Title: Sus scrofa BCAR1, BCAR1 scaffold protein, Cas family member

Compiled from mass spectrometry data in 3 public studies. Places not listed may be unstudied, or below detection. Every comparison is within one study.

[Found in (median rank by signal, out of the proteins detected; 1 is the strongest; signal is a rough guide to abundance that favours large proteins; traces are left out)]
cerebral cortex: rank 2400 of 4600 (1 study)
endometrium: rank 2600 of 5100 (1 study)
pancreatic ductal organoids: rank 4000 of 8300 (1 study)